## Protein GPR107 (Gpr107), Rattus norvegicus

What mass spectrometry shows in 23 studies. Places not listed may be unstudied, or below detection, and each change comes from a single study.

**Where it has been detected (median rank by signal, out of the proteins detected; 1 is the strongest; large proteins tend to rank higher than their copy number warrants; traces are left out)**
bone marrow mesenchymal stromal cells: rank 2400 of 7300 (1 study)
heart left ventricle: rank 1800 of 3300 (1 study)
INS-1 832/13 cells: rank 1900 of 3200 (1 study)
INS-1E cells: rank 3600 of 10000 (1 study)
neurointermediate lobe of pituitary: rank 3100 of 7400 (2 studies, 2400 to 3800)
atrial cardiomyocytes: rank 2700 of 4400 (1 study)
lateral septum: rank 2600 of 3800 (1 study)
spinal cord: rank 3600 of 6000 (2 studies, 2800 to 4300)
submandibular gland: rank 3200 of 4700 (1 study)
NR8383 cells: rank 3700 of 6000 (1 study)
glomerulus: rank 3800 of 6200 (1 study)
kidney: rank 4300 of 7600 (2 studies, 3800 to 4700)
cardiomyocytes: rank 3700 of 5500 (1 study)
heart: rank 4200 of 6700 (1 study)
kidney tubules: rank 4000 of 5900 (1 study)
hippocampus: rank 4900 of 8500 (2 studies, 4600 to 5200)
cultured neuronal cells: rank 4400 of 6300 (1 study)

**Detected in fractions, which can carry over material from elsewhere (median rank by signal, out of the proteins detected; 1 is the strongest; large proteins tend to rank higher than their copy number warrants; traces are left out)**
L6 myoblasts, membranes: rank 1300 of 6200 (1 study)
INS-1E cells, membranes: rank 1700 of 9300 (1 study)

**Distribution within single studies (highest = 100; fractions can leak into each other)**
fractions of INS-1E cells: membranes 100, whole 36, nucleus 22, cytoplasm 9

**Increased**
angiotumoroids of primary rat breast tumor cells co-cultured with adipose-derived microvascular fragments in low-attachment culture vs spheroids of rat adipose-derived microvascular fragments grown in low-attachment culture; angiotumoroid (tumor cells plus microvascular fragments) vs microvascular fragment spheroid: 1.5× (n=4)

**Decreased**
membrane-enriched fraction of rat L6 myoblast cell line differentiated into myotubes; 7-day myotubes vs undifferentiated myoblasts: 1.4× (n=3)

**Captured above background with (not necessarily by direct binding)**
streptavidin pull-downs of pacSph-labelled sphingolipid-protein complexes from Sgpl1-knockout rat Ins1E cells; UV crosslinking vs no UV, after pacSph labelling: 8.3× (n=4, technical repeats)

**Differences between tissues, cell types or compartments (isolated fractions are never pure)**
Rattus norvegicus INS-1E cells; cytoplasm vs total lysate: 5.5× lower (n=3)
Rattus norvegicus INS-1E cells; membrane fraction vs total lysate: 2.3× higher (n=3)
Rattus norvegicus INS-1E cells; nucleus vs total lysate: 1.7× lower (n=3)